**PF3D7_0308900 (Splicing factor 3B subunit 1, putative) in Plasmodium falciparum**

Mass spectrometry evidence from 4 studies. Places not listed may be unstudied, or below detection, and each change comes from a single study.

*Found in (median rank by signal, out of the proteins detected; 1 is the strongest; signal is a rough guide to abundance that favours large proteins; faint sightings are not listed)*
* gametocytes — #810 of 4300 (1 study)
* cultured cells — #1200 of 3800 (2 studies, 920 to 1500)
* cultured cells (Plasmodium falciparum with Homo sapiens) — #1300 of 2500 (1 study)
* asexual blood stage (Plasmodium falciparum with Homo sapiens) — #2000 of 5900 (1 study)